Title: typA, GTP-binding protein TypA/BipA in Escherichia coli

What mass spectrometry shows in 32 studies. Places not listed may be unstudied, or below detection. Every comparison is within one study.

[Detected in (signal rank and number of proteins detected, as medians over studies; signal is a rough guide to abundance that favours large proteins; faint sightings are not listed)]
- cultured cells; rank 190 of 1500 (26 studies, middle half 120 to 290)
- biofilm; rank 250 of 1800 (1 study)
- SNU-C5 cells (Homo sapiens with Escherichia coli); rank 5000 of 9100 (1 study)

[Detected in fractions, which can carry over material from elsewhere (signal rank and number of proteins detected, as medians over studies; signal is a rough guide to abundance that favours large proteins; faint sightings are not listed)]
- cultured cells, 20S particles; rank 50 of 1100 (1 study)
- cultured cells, membrane vesicles, gradient fraction 8; rank 89 of 2000 (1 study)
- cultured cells, membrane vesicles; rank 96 of 1500 (1 study)
- cultured cells, OOPS interphase; rank 83 of 1100 (1 study)
- cultured cells, membrane vesicles, gradient fraction 7; rank 130 of 2000 (1 study)
- cultured cells, 30S ribosomal particles; rank 96 of 1000 (1 study)
- cultured cells, membranes; rank 150 of 2000 (1 study)
- cultured cells, membrane vesicles, gradient fraction 11; rank 150 of 1900 (1 study)
- cultured cells, 40S particles; rank 130 of 1000 (1 study)
- colony biofilm, outer membrane and extracellular matrix; rank 100 of 610 (1 study)
- cultured cells, membrane vesicles, gradient fraction 6; rank 190 of 2000 (1 study)
- cultured cells, Tris-soluble fraction; rank 140 of 830 (1 study)
- cultured cells, 50S ribosomal particles; rank 140 of 860 (1 study)
- cultured cells, inclusion bodies; rank 170 of 1100 (1 study)
- cultured cells, protein aggregates; rank 250 of 2400 (1 study)
- cultured cells, membrane vesicles, gradient fraction 5; rank 230 of 2000 (1 study)
- cultured cells, membrane vesicles, gradient fraction 4; rank 280 of 2000 (1 study)
- cultured cells, membrane vesicles, gradient fraction 3; rank 280 of 1600 (1 study)

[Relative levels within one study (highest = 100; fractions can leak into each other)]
- fractions of cultured cells: membrane vesicles, gradient fraction 8 100, membrane vesicles 90, membrane vesicles, gradient fraction 7 77, membrane vesicles, gradient fraction 10 72, down to membrane vesicles, gradient fraction 3 44
- fractions of cultured cells: Tris-soluble fraction 100, Tris/Triton X-100-soluble fraction 10, Tris/SDS-soluble fraction 2

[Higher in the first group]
- 45 min outgrowth vs stationary phase (0 min) — Escherichia coli K-12 cells growing in LB — 3.5x (n=2)
- 90 min outgrowth vs stationary phase (0 min) — Escherichia coli K-12 cells growing in LB — 5.1x (n=2)

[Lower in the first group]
- early stationary phase vs exponential phase — Escherichia coli K-12 DH5α cells grown in M9LB medium — 1.3x (n=3)
- exponential phase vs lag phase — OOPS interphase (protein-RNA adducts) from UV-cross-linked Escherichia coli K-12 DH5α cells grown in M9LB medium — 1.3x (n=3)
- early stationary phase vs exponential phase — OOPS interphase (protein-RNA adducts) from UV-cross-linked Escherichia coli K-12 DH5α cells grown in M9LB medium — 1.4x (n=3)
- K4M* strain vs K4e parental strain — engineered formatotrophic Escherichia coli K4 strains — 1.8x (n=3)
- evolved K4Me1 vs K4e parental strain — engineered formatotrophic Escherichia coli K4 strains — 2x (n=3)
- evolved K4Me2 vs K4e parental strain — engineered formatotrophic Escherichia coli K4 strains — 2x (n=3)

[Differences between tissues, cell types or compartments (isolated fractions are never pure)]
- Tris/Triton X-100-soluble fraction vs Tris-soluble fraction — Escherichia coli K-12 MG1655 cells grown in LB to early stationary phase — 6.4x lower (n=3)
- Tris/SDS-soluble fraction vs Tris-soluble fraction — Escherichia coli K-12 MG1655 cells grown in LB to early stationary phase — 38x lower (n=3)